# Protein content of human PEO1 ovarian cancer cells treated with DMSO vehicle [1-483 of 6284]

PEO1 is a human high-grade serous ovarian cancer cell line established from a patient's ascites before resistance to platinum drugs developed. Here the cells were given only the DMSO vehicle for 24 hours, as controls for wheldone treatment. Proteins were extracted from whole cells by sonication and quantified by label-free data-independent acquisition.

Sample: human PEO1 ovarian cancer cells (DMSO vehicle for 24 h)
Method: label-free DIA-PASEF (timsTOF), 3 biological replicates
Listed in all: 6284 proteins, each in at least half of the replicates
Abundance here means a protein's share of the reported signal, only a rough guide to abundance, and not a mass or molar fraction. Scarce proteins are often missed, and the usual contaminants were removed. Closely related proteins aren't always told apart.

H4C1, Histone H4	3.8%
HSPE1, 10 kDa heat shock protein, mitochondrial	2.6%
H2BC4, Histone H2B type 1-C/E/F/G/I	1.8%
SLC25A5, ADP/ATP translocase 2	1.1%
ANXA2, Annexin A2	1.1%
P4HB, Protein disulfide-isomerase	0.96%
HNRNPC, Heterogeneous nuclear ribonucleoproteins C1/C2	0.82%
H2AC4/H2AC25/H2AC6, Histone H2A type 1-B/E	0.81%
HNRNPU, Heterogeneous nuclear ribonucleoprotein U	0.74%
H1-4, Histone H1.4	0.72%
ACTG1, Actin, cytoplasmic 2	0.62%
H2AC20/H2AC18, Histone H2A type 2-C	0.58%
PDIA3, Protein disulfide-isomerase A3	0.47%
RPS27A, Ubiquitin-ribosomal protein eS31 fusion protein	0.43%
HSP90B1, Endoplasmin	0.43%
PPIB, Peptidyl-prolyl cis-trans isomerase B	0.42%
PRDX3, Thioredoxin-dependent peroxide reductase, mitochondrial	0.4%
HSPD1, 60 kDa heat shock protein, mitochondrial	0.39%
PHB2, Prohibitin-2	0.38%
H2BC20P/H2BC19P, Putative histone H2B type 2-C	0.36%
H2AC21, Histone H2A type 2-B	0.34%
TUFM, Elongation factor Tu, mitochondrial	0.34%
HSPA5, Endoplasmic reticulum chaperone BiP	0.34%
LRRC59, Leucine-rich repeat-containing protein 59	0.33%
MTAP, S-methyl-5'-thioadenosine phosphorylase	0.32%
S100A10, Protein S100-A10	0.32%
RPL23, Large ribosomal subunit protein uL14	0.29%
ATP5F1B, ATP synthase F(1) complex subunit beta, mitochondrial	0.28%
AHNAK, Neuroblast differentiation-associated protein AHNAK	0.28%
H3C15, Histone H3.2	0.28%
NCL, Nucleolin	0.26%
HNRNPA2B1, Heterogeneous nuclear ribonucleoproteins A2/B1	0.26%
H1-5, Histone H1.5	0.26%
PPIA, Peptidyl-prolyl cis-trans isomerase A	0.25%
HNRNPA3, Heterogeneous nuclear ribonucleoprotein A3	0.25%
HNRNPD, Heterogeneous nuclear ribonucleoprotein D0	0.25%
ATP5F1A, ATP synthase F(1) complex subunit alpha, mitochondrial	0.24%
LMNA, Prelamin-A/C	0.24%
CALR, Calreticulin	0.24%
SSR4, Translocon-associated protein subunit delta	0.22%
PTBP1, Polypyrimidine tract-binding protein 1	0.22%
ITGB1, Integrin beta-1	0.22%
ATP5IF1, ATPase inhibitor, mitochondrial	0.22%
FBL, rRNA 2'-O-methyltransferase fibrillarin	0.21%
PHB1, Prohibitin 1	0.21%
HNRNPA1, Heterogeneous nuclear ribonucleoprotein A1	0.21%
HNRNPL, Heterogeneous nuclear ribonucleoprotein L	0.21%
TUBA1C, Tubulin alpha-1C chain	0.2%
HNRNPH1, Heterogeneous nuclear ribonucleoprotein H	0.2%
HSPA8, Heat shock cognate 71 kDa protein	0.2%
LGALS1, Galectin-1	0.2%
CFL1, Cofilin-1	0.19%
SLC25A3, Solute carrier family 25 member 3	0.19%
PDIA4, Protein disulfide-isomerase A4	0.19%
HNRNPK, Heterogeneous nuclear ribonucleoprotein K	0.19%
RPL8, Large ribosomal subunit protein uL2	0.19%
HNRNPH3, Heterogeneous nuclear ribonucleoprotein H3	0.19%
RPL4, Large ribosomal subunit protein uL4	0.18%
RPN1, Dolichyl-diphosphooligosaccharide--protein glycosyltransferase subunit 1	0.18%
TMED9, Transmembrane emp24 domain-containing protein 9	0.18%
NPM1, Nucleophosmin	0.18%
SNRPG, Small nuclear ribonucleoprotein G	0.18%
SRSF3, Serine/arginine-rich splicing factor 3	0.17%
RPS12, Small ribosomal subunit protein eS12	0.17%
GAPDH, Glyceraldehyde-3-phosphate dehydrogenase	0.17%
SHMT2, Serine hydroxymethyltransferase, mitochondrial	0.17%
PRDX5, Peroxiredoxin-5, mitochondrial	0.17%
SFPQ, Splicing factor, proline- and glutamine-rich	0.17%
ACTN4, Alpha-actinin-4	0.17%
ANPEP, Aminopeptidase N	0.17%
EEF1A1, Elongation factor 1-alpha 1	0.17%
TSPO, Translocator protein	0.17%
RAB11B, Ras-related protein Rab-11B	0.17%
PRDX1, Peroxiredoxin-1	0.16%
HSPA9, Stress-70 protein, mitochondrial	0.16%
ALYREF, THO complex subunit 4	0.16%
MDH2, Malate dehydrogenase, mitochondrial	0.16%
RAB1B, Ras-related protein Rab-1B	0.16%
VDAC1, Non-selective voltage-gated ion channel VDAC1	0.15%
SLC3A2, Amino acid transporter heavy chain SLC3A2	0.15%
RPL30, Large ribosomal subunit protein eL30	0.15%
RPL12, Large ribosomal subunit protein uL11	0.15%
PDIA6, Protein disulfide-isomerase A6	0.15%
DDX5, Probable ATP-dependent RNA helicase DDX5	0.15%
FH, Fumarate hydratase, mitochondrial	0.15%
RPL14, Large ribosomal subunit protein eL14	0.15%
H3-7, Histone H3-7	0.14%
MSN, Moesin	0.14%
LMNB1, Lamin-B1	0.14%
SYNCRIP, Heterogeneous nuclear ribonucleoprotein Q	0.14%
VDAC2, Non-selective voltage-gated ion channel VDAC2	0.14%
H2AZ1/H2AZ2, Histone H2A.Z	0.14%
BCAP31, B-cell receptor-associated protein 31	0.14%
PRKCSH, Glucosidase 2 subunit beta	0.14%
DDOST, Dolichyl-diphosphooligosaccharide--protein glycosyltransferase 48 kDa subunit	0.14%
PKM, Pyruvate kinase PKM	0.14%
ATP5F1C, ATP synthase F(1) complex subunit gamma, mitochondrial	0.14%
SNRPB, Small nuclear ribonucleoprotein-associated proteins B and B'	0.13%
BANF1, Barrier-to-autointegration factor	0.13%
SERPINH1, Serpin H1	0.13%
MRPL12, Large ribosomal subunit protein bL12m	0.13%
HSP90AA1, Heat shock protein HSP 90-alpha	0.13%
MRTO4, mRNA turnover protein 4 homolog	0.13%
GNB2, Guanine nucleotide-binding protein G(I)/G(S)/G(T) subunit beta-2	0.13%
ANXA1, Annexin A1	0.13%
LRPPRC, Leucine-rich PPR motif-containing protein, mitochondrial	0.13%
RBMX, RNA-binding motif protein, X chromosome	0.13%
NIN, Ninein	0.13%
SPCS2, Signal peptidase complex subunit 2	0.12%
DDX21, Nucleolar RNA helicase 2	0.12%
DHX9, ATP-dependent RNA helicase A	0.12%
RPS5, Small ribosomal subunit protein uS7	0.12%
COL1A2, Collagen alpha-2(I) chain	0.12%
FLNA, Filamin-A	0.12%
NONO, Non-POU domain-containing octamer-binding protein	0.12%
TMED10, Transmembrane emp24 domain-containing protein 10	0.12%
UQCRC2, Cytochrome b-c1 complex subunit 2, mitochondrial	0.12%
S100A14, Protein S100-A14	0.11%
RTN4, Reticulon-4	0.11%
SFXN1, Sideroflexin-1	0.11%
NCOR2, Nuclear receptor corepressor 2	0.11%
GLUD1, Glutamate dehydrogenase 1, mitochondrial	0.11%
TUBB, Tubulin beta chain	0.11%
PGRMC1, Membrane-associated progesterone receptor component 1	0.11%
CD44, CD44 antigen	0.11%
RSL1D1, Ribosomal L1 domain-containing protein 1	0.11%
RPL27, Large ribosomal subunit protein eL27	0.11%
HNRNPUL2, Heterogeneous nuclear ribonucleoprotein U-like protein 2	0.11%
RPS13, Small ribosomal subunit protein uS15	0.11%
KRT18, Keratin, type I cytoskeletal 18	0.11%
TPM2, Tropomyosin beta chain	0.11%
RPL15, Large ribosomal subunit protein eL15	0.11%
TFRC, Transferrin receptor protein 1	0.11%
HSPA2, Heat shock-related 70 kDa protein 2	0.11%
EIF2S3, Eukaryotic translation initiation factor 2 subunit 3	0.11%
SRSF7, Serine/arginine-rich splicing factor 7	0.11%
ATP5MF, ATP synthase F(0) complex subunit f, mitochondrial	0.11%
RPS9, Small ribosomal subunit protein uS4	0.11%
RPS7, Small ribosomal subunit protein eS7	0.11%
TPI1, Triosephosphate isomerase	0.11%
UQCRC1, Cytochrome b-c1 complex subunit 1, mitochondrial	0.11%
MIF, Macrophage migration inhibitory factor	0.11%
ATP1A1, Sodium/potassium-transporting ATPase subunit alpha-1	0.11%
ILF3, Interleukin enhancer-binding factor 3	0.11%
RPL6, Large ribosomal subunit protein eL6	0.11%
ABCD3, ATP-binding cassette sub-family D member 3	0.11%
BDP1, Transcription factor TFIIIB component B'' homolog	0.1%
TRA2B, Transformer-2 protein homolog beta	0.1%
ESYT1, Extended synaptotagmin-1	0.1%
DDX18, ATP-dependent RNA helicase DDX18	0.1%
OAT, Ornithine aminotransferase, mitochondrial	0.1%
RAB6A, Ras-related protein Rab-6A	0.1%
HSD17B4, Peroxisomal multifunctional enzyme type 2	0.1%
LDHB, L-lactate dehydrogenase B chain	0.1%
BLTP3A, Bridge-like lipid transfer protein family member 3A	0.1%
KRT19, Keratin, type I cytoskeletal 19	0.1%
ATP5F1E/ATP5F1EP2, ATP synthase F(1) complex subunit epsilon, mitochondrial	0.1%
SRSF1, Serine/arginine-rich splicing factor 1	0.1%
ACAT1, Acetyl-CoA acetyltransferase, mitochondrial	0.1%
GANAB, Neutral alpha-glucosidase AB	0.1%
RPS18, Small ribosomal subunit protein uS13	0.1%
MYH9, Myosin-9	0.099%
ELAVL1, ELAV-like protein 1	0.099%
VAPA, Vesicle-associated membrane protein-associated protein A	0.099%
PGK1, Phosphoglycerate kinase 1	0.098%
COX4I1, Cytochrome c oxidase subunit 4 isoform 1, mitochondrial	0.097%
RPL13A, Large ribosomal subunit protein uL13	0.097%
DLD, Dihydrolipoyl dehydrogenase, mitochondrial	0.095%
RPS15A, Small ribosomal subunit protein uS8	0.095%
ATRIP, ATR-interacting protein	0.094%
SRSF4, Serine/arginine-rich splicing factor 4	0.094%
CYB5B, Cytochrome b5 type B	0.094%
S100A6, Protein S100-A6	0.094%
NME1, Nucleoside diphosphate kinase A	0.093%
HNRNPM, Heterogeneous nuclear ribonucleoprotein M	0.093%
RPL7A, Large ribosomal subunit protein eL8	0.093%
RPS8, Small ribosomal subunit protein eS8	0.093%
SLC25A6, ADP/ATP translocase 3	0.092%
TFAM, Transcription factor A, mitochondrial	0.092%
TACSTD2, Tumor-associated calcium signal transducer 2	0.091%
RBM3, RNA-binding protein 3	0.091%
SQOR, Sulfide:quinone oxidoreductase, mitochondrial	0.091%
RPL7, Large ribosomal subunit protein uL30	0.089%
ALDOA, Fructose-bisphosphate aldolase A	0.089%
KRT8, Keratin, type II cytoskeletal 8	0.089%
SOD2, Superoxide dismutase [Mn], mitochondrial	0.089%
SLIRP, SRA stem-loop-interacting RNA-binding protein, mitochondrial	0.089%
SRSF9, Serine/arginine-rich splicing factor 9	0.088%
TOMM5, Mitochondrial import receptor subunit TOM5 homolog	0.086%
RPL10A, Large ribosomal subunit protein uL1	0.086%
ALDH1A3, Retinaldehyde dehydrogenase 3	0.086%
ACTN1, Alpha-actinin-1	0.085%
RCN1, Reticulocalbin-1	0.085%
HNRNPDL, Heterogeneous nuclear ribonucleoprotein D-like	0.084%
RPL18A, Large ribosomal subunit protein eL20	0.084%
CANX, Calnexin	0.084%
ANXA5, Annexin A5	0.083%
RAB1A, Ras-related protein Rab-1A	0.083%
KHDRBS1, KH domain-containing, RNA-binding, signal transduction-associated protein 1	0.083%
MRPL11, Large ribosomal subunit protein uL11m	0.083%
TPM4, Tropomyosin alpha-4 chain	0.083%
KRT7, Keratin, type II cytoskeletal 7	0.082%
RPL35, Large ribosomal subunit protein uL29	0.082%
ACTA1, Actin, alpha skeletal muscle	0.082%
NSDHL, Sterol-4-alpha-carboxylate 3-dehydrogenase, decarboxylating	0.081%
PABPC1, Polyadenylate-binding protein 1	0.081%
EIF4A3, Eukaryotic initiation factor 4A-III	0.08%
NUMA1, Nuclear mitotic apparatus protein 1	0.08%
SSRP1, FACT complex subunit SSRP1	0.08%
RPL21, Large ribosomal subunit protein eL21	0.08%
ECI1, Enoyl-CoA delta isomerase 1, mitochondrial	0.079%
PSIP1, PC4 and SFRS1-interacting protein	0.079%
ATAD3C, ATPase family AAA domain-containing protein 3C	0.079%
MRPS34, Small ribosomal subunit protein mS34	0.078%
CYB5R3, NADH-cytochrome b5 reductase 3	0.078%
TECR, Very-long-chain enoyl-CoA reductase	0.078%
VCP, Transitional endoplasmic reticulum ATPase	0.078%
HSP90AB1, Heat shock protein HSP 90-beta	0.077%
GAR1, H/ACA ribonucleoprotein complex subunit 1	0.076%
SLC7A5, Large neutral amino acids transporter small subunit 1	0.076%
RPS11, Small ribosomal subunit protein uS17	0.076%
MACROH2A1, Core histone macro-H2A.1	0.076%
SRSF6, Serine/arginine-rich splicing factor 6	0.075%
HMOX2, Heme oxygenase 2	0.075%
YWHAZ, 14-3-3 protein zeta/delta	0.075%
NPTN, Neuroplastin	0.074%
ALDH18A1, Delta-1-pyrroline-5-carboxylate synthase	0.074%
ATAD3A, ATPase family AAA domain-containing protein 3A	0.074%
OXCT1, Succinyl-CoA:3-ketoacid coenzyme A transferase 1, mitochondrial	0.074%
ZZEF1, Zinc finger ZZ-type and EF-hand domain-containing protein 1	0.074%
STOML2, Stomatin-like protein 2, mitochondrial	0.074%
MAGOHB, Protein mago nashi homolog 2	0.073%
XRCC6, X-ray repair cross-complementing protein 6	0.073%
SEC11A, Signal peptidase complex catalytic subunit SEC11A	0.072%
RPL38, Large ribosomal subunit protein eL38	0.072%
SCP2, Sterol carrier protein 2	0.072%
LAP3, Cytosol aminopeptidase	0.072%
RAB2A, Ras-related protein Rab-2A	0.071%
DDX39B, Spliceosome RNA helicase DDX39B	0.071%
TRAP1, Heat shock protein 75 kDa, mitochondrial	0.071%
DYNLL1, Dynein light chain 1, cytoplasmic	0.071%
BCLAF1, Bcl-2-associated transcription factor 1	0.071%
COX5A, Cytochrome c oxidase subunit 5A, mitochondrial	0.071%
BSG, Basigin	0.071%
FUBP1, Far upstream element-binding protein 1	0.071%
HSPA1A/HSPA1B, Heat shock 70 kDa protein 1A	0.07%
DHCR24, Delta(24)-sterol reductase	0.07%
NOP2, 28S rRNA (cytosine(4447)-C(5))-methyltransferase	0.07%
MACROH2A2, Core histone macro-H2A.2	0.07%
ENO1, Alpha-enolase	0.069%
CS, Citrate synthase, mitochondrial	0.069%
HNRNPAB, Heterogeneous nuclear ribonucleoprotein A/B	0.069%
RPL17, Large ribosomal subunit protein uL22	0.069%
COX5B, Cytochrome c oxidase subunit 5B, mitochondrial	0.069%
RAB7A, Ras-related protein Rab-7a	0.069%
MTCH2, Mitochondrial carrier homolog 2	0.069%
EMG1, Ribosomal RNA small subunit methyltransferase NEP1	0.068%
VAMP8, Vesicle-associated membrane protein 8	0.067%
ARL8A, ADP-ribosylation factor-like protein 8A	0.067%
RPF2, Ribosome production factor 2 homolog	0.067%
RPL29, Large ribosomal subunit protein eL29	0.066%
SNRPD3, Small nuclear ribonucleoprotein Sm D3	0.066%
LMAN1, Protein ERGIC-53	0.066%
RBBP7, Histone-binding protein RBBP7	0.066%
CAPN1, Calpain-1 catalytic subunit	0.066%
LMAN2, Vesicular integral-membrane protein VIP36	0.066%
IDH3A, Isocitrate dehydrogenase [NAD] subunit alpha, mitochondrial	0.065%
MATR3, Matrin-3	0.065%
FUS, RNA-binding protein FUS	0.064%
TXNDC5, Thioredoxin domain-containing protein 5	0.064%
TMPO, Lamina-associated polypeptide 2, isoform alpha	0.064%
MYOF, Myoferlin	0.064%
NCEH1, Neutral cholesterol ester hydrolase 1	0.063%
MTERF3, Transcription termination factor 3, mitochondrial	0.063%
RAN, GTP-binding nuclear protein Ran	0.062%
ALDH1B1, Aldehyde dehydrogenase X, mitochondrial	0.062%
CAVIN1, Caveolae-associated protein 1	0.062%
NAP1L1, Nucleosome assembly protein 1-like 1	0.062%
VDAC3, Non-selective voltage-gated ion channel VDAC3	0.062%
HADHB, Trifunctional enzyme subunit beta, mitochondrial	0.062%
RPLP1, Large ribosomal subunit protein P1	0.062%
B2M, Beta-2-microglobulin	0.062%
MRPL58, Large ribosomal subunit protein mL62	0.061%
S100A16, Protein S100-A16	0.061%
DDX17, Probable ATP-dependent RNA helicase DDX17	0.061%
DDX3X, ATP-dependent RNA helicase DDX3X	0.061%
PRPF19, Pre-mRNA-processing factor 19	0.061%
SPON1, Spondin-1	0.061%, seen in 2 of 3
PARP1, Poly [ADP-ribose] polymerase 1	0.06%
TMEM109, Voltage-gated monoatomic cation channel TMEM109	0.06%
FZD6, Frizzled-6	0.06%
PPIF, Peptidyl-prolyl cis-trans isomerase F, mitochondrial	0.06%
TMEM205, Transmembrane protein 205	0.06%
TMX1, Thioredoxin-related transmembrane protein 1	0.06%
TUBA4A, Tubulin alpha-4A chain	0.06%
CYCS, Cytochrome c	0.06%
LDHA, L-lactate dehydrogenase A chain	0.059%
RPL35A, Large ribosomal subunit protein eL33	0.059%
ATP2A2, Sarcoplasmic/endoplasmic reticulum calcium ATPase 2	0.059%
UNG, Uracil-DNA glycosylase	0.059%
HSD17B12, Very-long-chain 3-oxoacyl-CoA reductase	0.059%
SMARCA5, SWI/SNF-related matrix-associated actin-dependent regulator of chromatin subfamily A member 5	0.059%
EIF6, Eukaryotic translation initiation factor 6	0.059%
CAV1, Caveolin-1	0.059%
U2SURP, U2 snRNP-associated SURP motif-containing protein	0.059%
RPL31, Large ribosomal subunit protein eL31	0.058%
SUPT16H, FACT complex subunit SPT16	0.058%
HADHA, Trifunctional enzyme subunit alpha, mitochondrial	0.058%
TSPAN6, Tetraspanin-6	0.058%
NDUFS3, NADH dehydrogenase [ubiquinone] iron-sulfur protein 3, mitochondrial	0.058%
GFM1, Elongation factor G, mitochondrial	0.057%
SNRNP70, U1 small nuclear ribonucleoprotein 70 kDa	0.056%
IQGAP1, Ras GTPase-activating-like protein IQGAP1	0.056%
TIMM10, Mitochondrial import inner membrane translocase subunit Tim10	0.056%
EI24, Etoposide-induced protein 2.4 homolog	0.056%
LAMP2, Lysosome-associated membrane glycoprotein 2	0.056%
GOT2, Aspartate aminotransferase, mitochondrial	0.056%
PRDX4, Peroxiredoxin-4	0.056%
PITRM1, Presequence protease, mitochondrial	0.056%
RPS4X, Small ribosomal subunit protein eS4, X isoform	0.055%
IDH3B, Isocitrate dehydrogenase [NAD] subunit beta, mitochondrial	0.055%
NOLC1, Nucleolar and coiled-body phosphoprotein 1	0.055%
GLS, Glutaminase kidney isoform, mitochondrial	0.055%
HNRNPA0, Heterogeneous nuclear ribonucleoprotein A0	0.055%
RCC1, Regulator of chromosome condensation	0.055%
ITGA3, Integrin alpha-3	0.054%
TMEM43, Transmembrane protein 43	0.054%
CAPZA1, F-actin-capping protein subunit alpha-1	0.054%
MOGS, Mannosyl-oligosaccharide glucosidase	0.054%
S100A11, Protein S100-A11	0.054%
SF3B1, Splicing factor 3B subunit 1	0.053%
RBL1, Retinoblastoma-like protein 1	0.053%
RPL3, Large ribosomal subunit protein uL3	0.053%
SRSF5, Serine/arginine-rich splicing factor 5	0.053%
FAM3C, Protein FAM3C	0.053%
CDC42, Cell division control protein 42 homolog	0.053%
PLOD2, Procollagen-lysine,2-oxoglutarate 5-dioxygenase 2	0.052%
ATP5ME, ATP synthase F(0) complex subunit e, mitochondrial	0.052%
THBS1, Thrombospondin-1	0.052%
SMARCC2, SWI/SNF complex subunit SMARCC2	0.052%
RPL23A, Large ribosomal subunit protein uL23	0.052%
PODXL, Podocalyxin	0.051%
HNRNPUL1, Heterogeneous nuclear ribonucleoprotein U-like protein 1	0.051%
MRPL19, Large ribosomal subunit protein bL19m	0.051%
SNRPE, Small nuclear ribonucleoprotein E	0.051%
TIMM44, Mitochondrial import inner membrane translocase subunit TIM44	0.051%
SPTLC1, Serine palmitoyltransferase 1	0.051%
ZMPSTE24, CAAX prenyl protease 1 homolog	0.051%
SLC2A1, Solute carrier family 2, facilitated glucose transporter member 1	0.05%
GTPBP3, 5-taurinomethyluridine-[tRNA] synthase subunit GTPB3, mitochondrial	0.05%
RPL32, Large ribosomal subunit protein eL32	0.05%
ACADVL, Very long-chain specific acyl-CoA dehydrogenase, mitochondrial	0.05%
TRA2A, Transformer-2 protein homolog alpha	0.05%
RALB, Ras-related protein Ral-B	0.05%
DLST, Dihydrolipoyllysine-residue succinyltransferase component of 2-oxoglutarate dehydrogenase complex, mitochondrial	0.05%
LMNB2, Lamin-B2	0.049%
PGRMC2, Membrane-associated progesterone receptor component 2	0.049%
ETFA, Electron transfer flavoprotein subunit alpha, mitochondrial	0.049%
NDUFA13, NADH dehydrogenase [ubiquinone] 1 alpha subcomplex subunit 13	0.049%
TOP2A, DNA topoisomerase 2-alpha	0.049%
KPNA2, Importin subunit alpha-1	0.049%
MRPL16, Large ribosomal subunit protein uL16m	0.049%
RPS20, Small ribosomal subunit protein uS10	0.049%
RPL5, Large ribosomal subunit protein uL18	0.049%
MLEC, Malectin	0.049%
SDHA, Succinate dehydrogenase [ubiquinone] flavoprotein subunit, mitochondrial	0.049%
RPS6, Small ribosomal subunit protein eS6	0.049%
CLTC, Clathrin heavy chain 1	0.049%
CBX3, Chromobox protein homolog 3	0.049%
HNRNPR, Heterogeneous nuclear ribonucleoprotein R	0.048%
DDX27, Probable ATP-dependent RNA helicase DDX27	0.048%
BAZ1B, Tyrosine-protein kinase BAZ1B	0.048%
FAU, Ubiquitin-like FUBI-ribosomal protein eS30 fusion protein	0.048%
H1-2, Histone H1.2	0.047%
MRPL17, Large ribosomal subunit protein bL17m	0.047%
RAC1, Ras-related C3 botulinum toxin substrate 1	0.047%
RPLP2, Large ribosomal subunit protein P2	0.047%
RPL27A, Large ribosomal subunit protein uL15	0.047%
MRPL45, Large ribosomal subunit protein mL45	0.047%
C1QBP, Complement component 1 Q subcomponent-binding protein, mitochondrial	0.047%
CCDC47, PAT complex subunit CCDC47	0.047%
DDX47, Probable ATP-dependent RNA helicase DDX47	0.047%
ANXA3, Annexin A3	0.046%
DST, Dystonin	0.046%
CBX1, Chromobox protein homolog 1	0.046%
RPN2, Dolichyl-diphosphooligosaccharide--protein glycosyltransferase subunit 2	0.046%
F10, Coagulation factor X	0.046%
RPS16, Small ribosomal subunit protein uS9	0.046%
ATP5PO, ATP synthase peripheral stalk subunit OSCP, mitochondrial	0.046%
RAP1B, Ras-related protein Rap-1b	0.045%
RER1, Protein RER1	0.045%
MEST, Mesoderm-specific transcript homolog protein	0.045%
SUCLG2, Succinate--CoA ligase [GDP-forming] subunit beta, mitochondrial	0.045%
NDUFS8, NADH dehydrogenase [ubiquinone] iron-sulfur protein 8, mitochondrial	0.045%
SGPL1, Sphingosine-1-phosphate lyase 1	0.045%
ME2, NAD-dependent malic enzyme, mitochondrial	0.045%
ATAD1, Outer mitochondrial transmembrane helix translocase	0.045%
ACSL3, Fatty acid CoA ligase Acsl3	0.044%
RPL26, Large ribosomal subunit protein uL24	0.044%
AK2, Adenylate kinase 2, mitochondrial	0.044%
SF3B3, Splicing factor 3B subunit 3	0.044%
PDHX, Pyruvate dehydrogenase protein X component, mitochondrial	0.044%
RAB8A, Ras-related protein Rab-8A	0.043%
SF3B2, Splicing factor 3B subunit 2	0.043%
RPL19, Large ribosomal subunit protein eL19	0.043%
CYC1, Cytochrome c1, heme protein, mitochondrial	0.043%
CTSD, Cathepsin D	0.043%
IMMT, MICOS complex subunit MIC60	0.043%
CTTN, Src substrate cortactin	0.043%
THRAP3, Thyroid hormone receptor-associated protein 3	0.043%
MRPL27, Large ribosomal subunit protein bL27m	0.043%
DHDDS, Dehydrodolichyl diphosphate synthase complex subunit DHDDS	0.043%
KHSRP, Far upstream element-binding protein 2	0.043%
RPS23, Small ribosomal subunit protein uS12	0.043%
RPL9, Large ribosomal subunit protein uL6	0.042%
RPL10, Large ribosomal subunit protein uL16	0.042%
HYOU1, Hypoxia up-regulated protein 1	0.042%
CD59, CD59 glycoprotein	0.042%
HK1, Hexokinase-1	0.042%
MRPL47, Large ribosomal subunit protein uL29m	0.042%
GNB1, Guanine nucleotide-binding protein G(I)/G(S)/G(T) subunit beta-1	0.042%
ERO1A, ERO1-like protein alpha	0.042%
MTA2, Metastasis-associated protein MTA2	0.042%
NAT10, RNA cytidine acetyltransferase	0.042%
REEP5, Receptor expression-enhancing protein 5	0.042%
PPP1CA, Serine/threonine-protein phosphatase PP1-alpha catalytic subunit	0.042%
RPL13, Large ribosomal subunit protein eL13	0.042%
PDHB, Pyruvate dehydrogenase E1 component subunit beta, mitochondrial	0.042%
TMSB10, Thymosin beta-10	0.042%
ACIN1, Apoptotic chromatin condensation inducer in the nucleus	0.042%
EZR, Ezrin	0.041%
PABPN1, Polyadenylate-binding protein 2	0.041%
RALY, RNA-binding protein Raly	0.041%
DDX50, ATP-dependent RNA helicase DDX50	0.041%
MRPL13, Large ribosomal subunit protein uL13m	0.041%
CTNND1, Catenin delta-1	0.041%
SAP18, Histone deacetylase complex subunit SAP18	0.041%
SND1, Staphylococcal nuclease domain-containing protein 1	0.041%
PRKDC, DNA-dependent protein kinase catalytic subunit	0.041%
SFXN3, Sideroflexin-3	0.041%
PRPF8, Pre-mRNA-processing-splicing factor 8	0.041%
NDUFA9, NADH dehydrogenase [ubiquinone] 1 alpha subcomplex subunit 9, mitochondrial	0.041%
STT3B, Dolichyl-diphosphooligosaccharide--protein glycosyltransferase subunit STT3B	0.041%
ERP29, Endoplasmic reticulum resident protein 29	0.041%
WDR43, WD repeat-containing protein 43	0.04%
RPL28, Large ribosomal subunit protein eL28	0.04%
TMCO1, Calcium load-activated calcium channel	0.04%
SLC16A1, Monocarboxylate transporter 1	0.04%
MYL6, Myosin light polypeptide 6	0.04%
TPM1, Tropomyosin alpha-1 chain	0.04%
SLC25A10, Mitochondrial dicarboxylate carrier	0.04%
SCCPDH, Saccharopine dehydrogenase-like oxidoreductase	0.04%
RPL18, Large ribosomal subunit protein eL18	0.04%
KGD4, Alpha-ketoglutarate dehydrogenase component 4	0.04%
ALCAM, CD166 antigen	0.04%
ITGA2, Integrin alpha-2	0.04%
RPS3A, Small ribosomal subunit protein eS1	0.039%
VIM, Vimentin	0.039%
GRHPR, Glyoxylate reductase/hydroxypyruvate reductase	0.039%
GNAI2, Guanine nucleotide-binding protein G(i) subunit alpha-2	0.039%
NF2, Merlin	0.039%
ATP1B3, Sodium/potassium-transporting ATPase subunit beta-3	0.039%
EIF5A, Eukaryotic translation initiation factor 5A-1	0.039%
SEC22B, Vesicle-trafficking protein SEC22b	0.039%
OGDH, 2-oxoglutarate dehydrogenase complex component E1	0.039%
NOP56, Nucleolar protein 56	0.039%
DARS2, Aspartate--tRNA ligase, mitochondrial	0.039%
RRS1, Ribosome biogenesis regulatory protein homolog	0.039%
YWHAE, 14-3-3 protein epsilon	0.039%
OCIAD1, OCIA domain-containing protein 1	0.038%
TOMM40, Mitochondrial import receptor subunit TOM40 homolog	0.038%
TARDBP, TAR DNA-binding protein 43	0.038%
EFR3A, Protein EFR3 homolog A	0.038%
AHCYL1, S-adenosylhomocysteine hydrolase-like protein 1	0.038%
CKAP4, Cytoskeleton-associated protein 4	0.038%
XRCC5, X-ray repair cross-complementing protein 5	0.038%
ANXA11, Annexin A11	0.038%
CORO1C, Coronin-1C	0.038%
GRPEL1, GrpE protein homolog 1, mitochondrial	0.038%
DHX15, ATP-dependent RNA helicase DHX15	0.037%
SLC25A24, Mitochondrial adenyl nucleotide antiporter SLC25A24	0.037%
STT3A, Dolichyl-diphosphooligosaccharide--protein glycosyltransferase subunit STT3A	0.037%
COX20, Cytochrome c oxidase assembly protein COX20, mitochondrial	0.037%

Core histones take an especially large share of the top ranks. ER folding enzymes (P4HB, PDIA3, HSP90B1, calreticulin) and the mitochondrial prohibitins are also prominent. The ovarian cancer marker mucin-16 (CA125) is detected at low abundance.